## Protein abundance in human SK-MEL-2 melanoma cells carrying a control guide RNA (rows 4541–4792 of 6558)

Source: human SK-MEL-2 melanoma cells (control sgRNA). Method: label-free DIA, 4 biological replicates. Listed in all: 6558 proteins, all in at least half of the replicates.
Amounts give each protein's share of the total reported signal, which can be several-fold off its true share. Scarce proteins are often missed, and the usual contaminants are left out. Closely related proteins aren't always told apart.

rank	gene name	protein name	amount (ppm)	found in
4541	XPO6	Exportin-6	16	4/4
4542	ITPR2	Inositol 1,4,5-trisphosphate-gated calcium channel ITPR2	16	4/4
4543	CFAP298	Cilia- and flagella-associated protein 298	16	4/4
4544	USP36	Ubiquitin carboxyl-terminal hydrolase 36	16	4/4
4545	KCTD15	BTB/POZ domain-containing protein KCTD15	16	4/4
4546	HEATR5A	HEAT repeat-containing protein 5A	16	4/4
4547	UBR1	E3 ubiquitin-protein ligase UBR1	16	4/4
4548	DNAJB14	DnaJ homolog subfamily B member 14	16	4/4
4549	MICU1	Calcium uptake protein 1, mitochondrial	16	4/4
4550	SPRYD7	SPRY domain-containing protein 7	16	4/4
4551	ADGRG6	Adhesion G-protein coupled receptor G6	16	4/4
4552	SCAF11	Protein SCAF11	16	4/4
4553	EHBP1L1	EH domain-binding protein 1-like protein 1	16	4/4
4554	SYTL2	Synaptotagmin-like protein 2	16	4/4
4555	RIC1	Guanine nucleotide exchange factor subunit RIC1	16	4/4
4556	JADE3	Protein Jade-3	16	4/4
4557	TCF25	Ribosome quality control complex subunit TCF25	16	4/4
4558	TSEN34	tRNA-splicing endonuclease subunit Sen34	16	4/4
4559	SPAG5	Sperm-associated antigen 5	16	4/4
4560	DCAF6	DDB1- and CUL4-associated factor 6	16	4/4
4561	CTPS2	CTP synthase 2	16	4/4
4562	GPRC5B	G-protein coupled receptor family C group 5 member B	16	4/4
4563	TMEM161B	Transmembrane protein 161B	16	4/4
4564	CD81	CD81 antigen	16	4/4
4565	VPS26C	Vacuolar protein sorting-associated protein 26C	16	4/4
4566	COG3	Conserved oligomeric Golgi complex subunit 3	16	4/4
4567	CHMP6	Charged multivesicular body protein 6	16	4/4
4568	GSTM3	Glutathione S-transferase Mu 3	16	4/4
4569	RUNX1	Runt-related transcription factor 1	16	4/4
4570	TOPBP1	DNA topoisomerase 2-binding protein 1	16	4/4
4571	RAB34	Ras-related protein Rab-34, isoform NARR	16	4/4
4572	DDB2	DNA damage-binding protein 2	16	4/4
4573	COG6	Conserved oligomeric Golgi complex subunit 6	16	4/4
4574	MKRN2	E3 ubiquitin-protein ligase makorin-2	16	4/4
4575	POLR3E	DNA-directed RNA polymerase III subunit RPC5	16	4/4
4576	JUN	Transcription factor Jun	16	4/4
4577	MEF2D	Myocyte-specific enhancer factor 2D	16	4/4
4578	ADGRE5	Adhesion G protein-coupled receptor E5	16	4/4
4579	KDM5A	Lysine-specific demethylase 5A	16	4/4
4580	SLC37A4	Glucose-6-phosphate exchanger SLC37A4	16	4/4
4581	PLPP3	Phospholipid phosphatase 3	16	4/4
4582	DSN1	Kinetochore-associated protein DSN1 homolog	16	4/4
4583	CAMLG	Guided entry of tail-anchored proteins factor CAMLG	16	4/4
4584	TUBGCP4	Gamma-tubulin complex component 4	16	4/4
4585	GGA3	ADP-ribosylation factor-binding protein GGA3	16	4/4
4586	EDEM3	ER degradation-enhancing alpha-mannosidase-like protein 3	16	4/4
4587	ACVR1	Activin receptor type-1	16	4/4
4588	RABEP1	Rab GTPase-binding effector protein 1	16	4/4
4589	PDSS1	All trans-polyprenyl-diphosphate synthase PDSS1	16	4/4
4590	LONP2	Lon protease homolog 2, peroxisomal	16	4/4
4591	WDR37	WD repeat-containing protein 37	16	4/4
4592	ISG20L2	Interferon-stimulated 20 kDa exonuclease-like 2	16	4/4
4593	SYF2	Pre-mRNA-splicing factor SYF2	15	4/4
4594	HLA-C	HLA class I histocompatibility antigen, C alpha chain	15	4/4
4595	B4GALT7	Beta-1,4-galactosyltransferase 7	15	4/4
4596	TPRG1L	Tumor protein p63-regulated gene 1-like protein	15	4/4
4597	FIZ1	Flt3-interacting zinc finger protein 1	15	3/4
4598	TMF1	TATA element modulatory factor	15	4/4
4599	THAP11	THAP domain-containing protein 11	15	4/4
4600	LRRC41	Leucine-rich repeat-containing protein 41	15	4/4
4601	TTN	Titin	15	4/4
4602	TMEM168	Transmembrane protein 168	15	4/4
4603	ZCCHC3	Zinc finger CCHC domain-containing protein 3	15	4/4
4604	ADA	Adenosine deaminase	15	4/4
4605	POLR2M	DNA-directed RNA polymerase II subunit GRINL1A	15	4/4
4606	BAZ1A	Bromodomain adjacent to zinc finger domain protein 1A	15	4/4
4607	SPG11	Spatacsin	15	4/4
4608	CRYZL1	Quinone oxidoreductase-like protein 1	15	4/4
4609	SLMAP	Sarcolemmal membrane-associated protein	15	4/4
4610	SMC6	Structural maintenance of chromosomes protein 6	15	4/4
4611	BIN3	Bridging integrator 3	15	4/4
4612	SNIP1	Smad nuclear-interacting protein 1	15	4/4
4613	FYN	Tyrosine-protein kinase Fyn	15	4/4
4614	PARD6B	Partitioning defective 6 homolog beta	15	4/4
4615	HERC2	E3 ubiquitin-protein ligase HERC2	15	4/4
4616	HAUS5	HAUS augmin-like complex subunit 5	15	4/4
4617	MTERF3	Transcription termination factor 3, mitochondrial	15	4/4
4618	RPP14	Ribonuclease P protein subunit p14	15	4/4
4619	SLC25A15	Mitochondrial ornithine transporter 1	15	4/4
4620	VIRMA	Protein virilizer homolog	15	4/4
4621	VIPAS39	Spermatogenesis-defective protein 39 homolog	15	4/4
4622	SPEN	Msx2-interacting protein	15	4/4
4623	TMTC3	Protein O-mannosyl-transferase TMTC3	15	4/4
4624	UHRF2	E3 ubiquitin-protein ligase UHRF2	15	4/4
4625	CPNE8	Copine-8	15	4/4
4626	MAFG/MAFK/MAFF	Transcription factor MafG	15	4/4
4627	CAV2	Caveolin-2	15	4/4
4628	MED4	Mediator of RNA polymerase II transcription subunit 4	15	4/4
4629	CTDSPL2	CTD small phosphatase-like protein 2	15	4/4
4630	B4GAT1	Beta-1,4-glucuronyltransferase 1	15	4/4
4631	IQGAP2	Ras GTPase-activating-like protein IQGAP2	15	4/4
4632	ERCC5	DNA excision repair protein ERCC-5	15	4/4
4633	RAB11FIP1	Rab11 family-interacting protein 1	15	4/4
4634	MKLN1	Muskelin	15	4/4
4635	TSEN2	tRNA-splicing endonuclease subunit Sen2	15	4/4
4636	SLC25A25	Mitochondrial adenyl nucleotide antiporter SLC25A25	15	4/4
4637	SMIM7	Small integral membrane protein 7	15	4/4
4638	ACSM3	Acyl-coenzyme A synthetase ACSM3, mitochondrial	15	4/4
4639	EFL1	Elongation factor-like GTPase 1	15	4/4
4640	ZFYVE1	Zinc finger FYVE domain-containing protein 1	15	4/4
4641	UTP23	rRNA-processing protein UTP23 homolog	15	4/4
4642	MICU2	Calcium uptake protein 2, mitochondrial	15	4/4
4643	GTPBP8	GTP-binding protein 8	15	4/4
4644	SP3	Transcription factor Sp3	15	4/4
4645	USF1	Upstream stimulatory factor 1	15	4/4
4646	NPEPL1	Probable aminopeptidase NPEPL1	15	4/4
4647	GIT2	ARF GTPase-activating protein GIT2	15	4/4
4648	ECHDC3	Enoyl-CoA hydratase domain-containing protein 3, mitochondrial	15	4/4
4649	UBA7	Ubiquitin-like modifier-activating enzyme 7	15	4/4
4650	FBXL4	F-box/LRR-repeat protein 4	15	3/4
4651	RNF138	E3 ubiquitin-protein ligase RNF138	15	4/4
4652	GNPAT	Dihydroxyacetone phosphate acyltransferase	15	4/4
4653	GCC1	GRIP and coiled-coil domain-containing protein 1	15	4/4
4654	COQ9	Ubiquinone biosynthesis protein COQ9, mitochondrial	15	4/4
4655	TMEM160	Transmembrane protein 160	15	4/4
4656	NSMCE1	Non-structural maintenance of chromosomes element 1 homolog	15	4/4
4657	TRIM44	Tripartite motif-containing protein 44	15	4/4
4658	ROCK1	Rho-associated protein kinase 1	15	4/4
4659	METTL17	Ribosome assembly protein METTL17, mitochondrial	15	4/4
4660	TOR1B	Torsin-1B	15	4/4
4661	DAB2	Disabled homolog 2	15	4/4
4662	MAP3K7	Mitogen-activated protein kinase kinase kinase 7	15	4/4
4663	NMRAL1	NmrA-like family domain-containing protein 1	15	4/4
4664	ST7L	Suppressor of tumorigenicity 7 protein-like	15	4/4
4665	SAP30	Histone deacetylase complex subunit SAP30	15	4/4
4666	ACYP2	Acylphosphatase-2	15	4/4
4667	PLEKHM2	Pleckstrin homology domain-containing family M member 2	15	4/4
4668	INTS9	Integrator complex subunit 9	15	4/4
4669	FRMD8	FERM domain-containing protein 8	15	4/4
4670	TAF4	Transcription initiation factor TFIID subunit 4	15	4/4
4671	PDLIM3	PDZ and LIM domain protein 3	15	4/4
4672	BCHE	Cholinesterase	15	4/4
4673	MIPEP	Mitochondrial intermediate peptidase	15	4/4
4674	KDELR1/KDELR2	ER lumen protein-retaining receptor 1	15	4/4
4675	NSD2	Histone-lysine N-methyltransferase NSD2	15	4/4
4676	YOD1	Ubiquitin thioesterase OTU1	15	4/4
4677	MRPL14	Large ribosomal subunit protein uL14m	15	4/4
4678	CWF19L2	CWF19-like protein 2	15	4/4
4679	TLK2	Serine/threonine-protein kinase tousled-like 2	15	4/4
4680	ORMDL3	ORM1-like protein 3	15	4/4
4681	WDR45B	WD repeat domain phosphoinositide-interacting protein 3	15	4/4
4682	EMC9	ER membrane protein complex subunit 9	15	4/4
4683	GRK6	G protein-coupled receptor kinase 6	15	4/4
4684	MGA	MAX gene-associated protein	15	4/4
4685	APH1A	Gamma-secretase subunit APH-1A	15	4/4
4686	VPS51	Vacuolar protein sorting-associated protein 51 homolog	15	4/4
4687	CINP	Cyclin-dependent kinase 2-interacting protein	15	4/4
4688	PRKRIP1	PRKR-interacting protein 1	15	4/4
4689	USP32	Ubiquitin carboxyl-terminal hydrolase 32	15	4/4
4690	RND3	Rho-related GTP-binding protein RhoE	15	4/4
4691	COL9A3	Collagen alpha-3(IX) chain	15	4/4
4692	PAG1	Phosphoprotein associated with glycosphingolipid-enriched microdomains 1	15	4/4
4693	MRPL28	Large ribosomal subunit protein bL28m	15	4/4
4694	LRCH4	Leucine-rich repeat and calponin homology domain-containing protein 4	15	4/4
4695	PDP2	[Pyruvate dehydrogenase [acetyl-transferring]]-phosphatase 2, mitochondrial	15	4/4
4696	MTG2	Mitochondrial ribosome-associated GTPase 2	14	4/4
4697	C17orf75	Protein Njmu-R1	14	4/4
4698	CRLF3	Cytokine receptor-like factor 3	14	4/4
4699	ZCCHC9	Zinc finger CCHC domain-containing protein 9	14	4/4
4700	SORBS2	Sorbin and SH3 domain-containing protein 2	14	4/4
4701	MUL1	Mitochondrial ubiquitin ligase activator of NFKB 1	14	4/4
4702	UBAC2	Ubiquitin-associated domain-containing protein 2	14	4/4
4703	MED18	Mediator of RNA polymerase II transcription subunit 18	14	4/4
4704	MRM2	rRNA methyltransferase 2, mitochondrial	14	4/4
4705	PHKA2	Phosphorylase b kinase regulatory subunit alpha, liver isoform	14	2/4
4706	QRICH1	Transcriptional regulator QRICH1	14	4/4
4707	PPM1F	Protein phosphatase 1F	14	4/4
4708	HPDL	4-hydroxyphenylpyruvate dioxygenase-like protein	14	4/4
4709	LRRC8A	Volume-regulated anion channel subunit LRRC8A	14	4/4
4710	NOL12	Nucleolar protein 12	14	4/4
4711	GTPBP3	5-taurinomethyluridine-[tRNA] synthase subunit GTPB3, mitochondrial	14	4/4
4712	ANO10	Anoctamin-10	14	4/4
4713	ZBTB11	Zinc finger and BTB domain-containing protein 11	14	4/4
4714	POLE2	DNA polymerase epsilon subunit 2	14	4/4
4715	ZNF365	Protein ZNF365	14	4/4
4716	USP28	Ubiquitin carboxyl-terminal hydrolase 28	14	4/4
4717	ZFAND5	AN1-type zinc finger protein 5	14	4/4
4718	KLF16	Krueppel-like factor 16	14	4/4
4719	ARMH3	Armadillo-like helical domain-containing protein 3	14	4/4
4720	GTF2E2	Transcription initiation factor IIE subunit beta	14	4/4
4721	KIF13A/KIF13B	Kinesin-like protein KIF13A	14	4/4
4722	LRRC15	Leucine-rich repeat-containing protein 15	14	4/4
4723	TWNK	Twinkle mtDNA helicase	14	4/4
4724	PCF11	Pre-mRNA cleavage complex 2 protein Pcf11	14	4/4
4725	RAB3A	Ras-related protein Rab-3A	14	4/4
4726	DNAJC6	Auxilin	14	4/4
4727	REEP6	Receptor expression-enhancing protein 6	14	4/4
4728	RLIG1	RNA ligase 1	14	4/4
4729	EXOC3	Exocyst complex component 3	14	4/4
4730	SHPK	Sedoheptulokinase	14	4/4
4731	C11orf54	Ester hydrolase C11orf54	14	4/4
4732	PEX11B	Peroxisomal membrane protein 11B	14	4/4
4733	LIG4	DNA ligase 4	14	4/4
4734	NGRN	Neugrin	14	4/4
4735	FXN	Frataxin, mitochondrial	14	4/4
4736	GCFC2	Intron Large complex component GCFC2	14	4/4
4737	DIAPH2	Protein diaphanous homolog 2	14	4/4
4738	USF2	Upstream stimulatory factor 2	14	4/4
4739	HSPG2	Basement membrane-specific heparan sulfate proteoglycan core protein	14	4/4
4740	BAG4	BAG family molecular chaperone regulator 4	14	4/4
4741	ZNF800	Zinc finger protein 800	14	4/4
4742	RAI14	Ankycorbin	14	4/4
4743	SARM1	NAD(+) hydrolase SARM1	14	4/4
4744	SDF4	45 kDa calcium-binding protein	14	4/4
4745	HMGN3	High mobility group nucleosome-binding domain-containing protein 3	14	4/4
4746	FBRS	Probable fibrosin-1	14	4/4
4747	PLEKHG4	Puratrophin-1	14	4/4
4748	CHD2	Chromodomain-helicase-DNA-binding protein 2	14	4/4
4749	ERF	ETS domain-containing transcription factor ERF	14	4/4
4750	ARFGEF1	Brefeldin A-inhibited guanine nucleotide-exchange protein 1	14	4/4
4751	FAM177A1	Protein FAM177A1	14	4/4
4752	TTC9C	Tetratricopeptide repeat protein 9C	14	4/4
4753	TMEM177	Transmembrane protein 177	14	4/4
4754	PHF3	PHD finger protein 3	14	4/4
4755	SETD1A	Histone-lysine N-methyltransferase SETD1A	14	4/4
4756	ARRB1	Beta-arrestin-1	14	4/4
4757	ZFAND3	AN1-type zinc finger protein 3	14	4/4
4758	ZNF316	Zinc finger protein 316	14	4/4
4759	HAUS1	HAUS augmin-like complex subunit 1	14	4/4
4760	PGGT1B	Geranylgeranyl transferase type-1 subunit beta	14	4/4
4761	MIDEAS	Mitotic deacetylase-associated SANT domain protein	14	4/4
4762	ARHGEF40	Rho guanine nucleotide exchange factor 40	14	4/4
4763	HERC1	Probable E3 ubiquitin-protein ligase HERC1	14	4/4
4764	MED14	Mediator of RNA polymerase II transcription subunit 14	14	4/4
4765	MVB12A	Multivesicular body subunit 12A	14	4/4
4766	PARS2	Probable proline--tRNA ligase, mitochondrial	14	4/4
4767	ICMT	Protein-S-isoprenylcysteine O-methyltransferase	14	4/4
4768	CMC4	Cx9C motif-containing protein 4	14	4/4
4769	ANO2	Anoctamin-2	14	4/4
4770	MCAT	Malonyl-CoA-acyl carrier protein transacylase, mitochondrial	14	4/4
4771	CUX1	Homeobox protein cut-like 1	14	4/4
4772	MBD1	Methyl-CpG-binding domain protein 1	14	4/4
4773	HIP1/HIP1R	Huntingtin-interacting protein 1	14	4/4
4774	MECR	Enoyl-[acyl-carrier-protein] reductase, mitochondrial	14	4/4
4775	TRAPPC1	Trafficking protein particle complex subunit 1	14	4/4
4776	LETMD1	LETM1 domain-containing protein 1	14	4/4
4777	SPATS2	Spermatogenesis-associated serine-rich protein 2	14	4/4
4778	PPFIBP2	Liprin-beta-2	14	4/4
4779	R3HCC1	R3H and coiled-coil domain-containing protein 1	14	4/4
4780	SLC35B4	Nucleotide sugar transporter SLC35B4	14	4/4
4781	ZNF511	Zinc finger protein 511	14	4/4
4782	GPR180	Integral membrane protein GPR180	14	4/4
4783	MLST8	Target of rapamycin complex subunit LST8	14	4/4
4784	SLC7A6	Y+L amino acid transporter 2	14	4/4
4785	THNSL1	Threonine synthase-like 1	14	4/4
4786	PLD1	Phospholipase D1	14	4/4
4787	GPN3	GPN-loop GTPase 3	14	4/4
4788	DOCK5	Dedicator of cytokinesis protein 5	14	4/4
4789	SMYD4	Protein-lysine N-methyltransferase SMYD4	14	4/4
4790	ZCCHC4	rRNA N(6)-adenosine-methyltransferase ZCCHC4	14	4/4
4791	MOCOS	Molybdenum cofactor sulfurase	14	4/4
4792	RFX5	DNA-binding protein RFX5	13	4/4